# Caenorhabditis elegans lbp-7 Fatty acid-binding protein homolog 7 [O02323]

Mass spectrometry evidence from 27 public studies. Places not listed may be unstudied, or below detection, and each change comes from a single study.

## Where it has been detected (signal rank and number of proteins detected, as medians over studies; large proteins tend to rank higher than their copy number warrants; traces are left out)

dauer larva | rank 670 of 3100 (1 study)
larva | rank 710 of 3300 (1 study)
whole body | rank 870 of 4900 (8 studies, middle half 770 to 1000)
L4 larva | rank 820 of 3800 (2 studies, 790 to 860)
whole organism | rank 1100 of 4500 (5 studies, 590 to 1400)
gravid adult | rank 1100 of 3400 (1 study)
whole animal | rank 1600 of 4700 (4 studies, 740 to 2200)
adult worm | rank 1100 of 2100 (1 study)
intestine | rank 1300 of 2100 (1 study)
young adult | rank 2100 of 5200 (2 studies, 950 to 3300)
gonad | rank 1800 of 2700 (1 study)

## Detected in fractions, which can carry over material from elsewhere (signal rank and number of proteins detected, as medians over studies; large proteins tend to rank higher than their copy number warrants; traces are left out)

whole-animal lysate, soluble fraction | rank 770 of 4000 (1 study)

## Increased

daf-2(e1370) vs wild type, both at day 15 of adulthood — whole adult C. elegans worms — 2.1× (n=4)

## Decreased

adult day 10 vs adult day 1 — single whole adult Caenorhabditis elegans worms — 3.1× (n=10)
adult day 10 vs adult day 5 — single whole adult Caenorhabditis elegans worms — 3.1× (n=10)
day 6 vs day 0, wild type — insoluble protein aggregates from Caenorhabditis elegans — 3.5× (n=3)
day 5 vs day 1 of adulthood, wild type — whole adult C. elegans worms — 1.5× (n=4)
day 15 vs day 1 of adulthood, wild type — whole adult C. elegans worms — 4.5× (n=4)
ncl-1 RNAi vs control RNAi at adult day 12 — whole adult Caenorhabditis elegans worms fed E. coli HT115 — 1.8× (n=5)
adult day 12 vs adult day 2, both control RNAi — whole adult Caenorhabditis elegans worms fed E. coli HT115 — 2.5× (n=5)

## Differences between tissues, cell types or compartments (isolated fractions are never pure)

gonad vs intestine, single-worm tissue — Caenorhabditis elegans — 3.5× lower (n=6)